Title: eIF3i (Eukaryotic translation initiation factor 3 subunit I) in Drosophila melanogaster

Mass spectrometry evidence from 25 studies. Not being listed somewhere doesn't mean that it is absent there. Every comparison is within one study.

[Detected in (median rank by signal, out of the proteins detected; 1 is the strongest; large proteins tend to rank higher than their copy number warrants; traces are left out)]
S2 cells — #190 of 1400 (1 study)
S2 cells (Drosophila melanogaster with Cricket paralysis virus) — #200 of 1400 (1 study)
testis — #430 of 5700 (1 study)
S2R+ cells — #450 of 4200 (1 study)
trachea — #210 of 700 (1 study)
male accessory gland — #390 of 1500 (1 study)
embryo — #420 of 1600 (1 study)
larva — #780 of 5100 (2 studies, 710 to 850)
prepupa — #1100 of 6900 (1 study)
flight muscle — #650 of 2200 (1 study)
head — #1100 of 4600 (4 studies, 560 to 1200)
preblastoderm embryo extract — #790 of 2500 (1 study)
whole body — #910 of 3100 (3 studies, 450 to 1100)
female reproductive tract — #880 of 1700 (1 study)
midgut — #850 of 1400 (3 studies, 680 to 980)

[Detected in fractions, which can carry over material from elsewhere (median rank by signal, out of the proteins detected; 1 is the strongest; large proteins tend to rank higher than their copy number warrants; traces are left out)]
L2-4 cells, chromatin — #150 of 3400 (1 study)
ovarian somatic cells, chromatin — #120 of 690 (1 study)
embryo, nucleus — #280 of 3600 (1 study)
L2-4 cells, final pellet — #290 of 3300 (1 study)
L2-4 cells, cytoplasm — #290 of 3300 (1 study)
L2-4 cells, soluble nuclear extract — #310 of 3800 (1 study)
L2-4 cells, membranes — #380 of 3900 (1 study)
S2 cells, lipid droplets — #530 of 4100 (1 study)

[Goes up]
P. entomophila infection (6 h) vs uninfected [dissected guts of adult male Drosophila melanogaster]: 2.1-fold (n=5)
P. entomophila infection (16 h) vs uninfected [dissected guts of adult male Drosophila melanogaster]: 2.5-fold (n=5)
P. entomophila infection (16 h) vs uninfected [dissected guts of adult female Drosophila melanogaster]: 3.3-fold (n=5)
Fl(2)d knockdown vs lacZ control knockdown [Drosophila S2R+ cells]: 1.7-fold (n=4)

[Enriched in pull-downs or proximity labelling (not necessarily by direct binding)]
Flag-Blanks pull-down vs untagged parental cells [anti-FLAG pull-downs from Drosophila melanogaster S2 cells]: 2.2-fold (n=3)
SmD3::HA pull-down vs no-tag control [anti-HA pull-downs from wing imaginal discs of third-instar Drosophila melanogaster larvae]: 5-fold (n=4)